N-Oleoyl taurine

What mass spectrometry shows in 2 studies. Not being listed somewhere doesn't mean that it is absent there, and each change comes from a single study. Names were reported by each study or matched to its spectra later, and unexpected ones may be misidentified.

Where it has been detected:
  blood serum (Mus musculus) [2 studies]
  extensor digitorum longus muscle (Mus musculus) [1 study]
  soleus muscle (Mus musculus) [1 study]